== Homo sapiens Keratin, type I cuticular Ha8 (KRT38) [O76015] ==

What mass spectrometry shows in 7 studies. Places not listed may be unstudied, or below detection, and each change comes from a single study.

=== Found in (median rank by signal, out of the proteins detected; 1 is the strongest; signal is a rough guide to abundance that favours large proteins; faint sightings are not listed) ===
• hair shaft  no. 26 of 440 (3 studies, 8 to 41)
• hair  no. 26 of 340 (2 studies, 18 to 35)
• prostate  no. 500 of 2500 (1 study)
• seminal vesicle  no. 450 of 1800 (1 study)
• thyroid  no. 540 of 2200 (1 study)
• placenta  no. 860 of 2500 (1 study)
• anus  no. 1500 of 2600 (1 study)
• tonsil  no. 1500 of 2200 (1 study)
• adrenal gland  no. 2400 of 3600 (1 study)
• melanoma  no. 3700 of 7300 (1 study)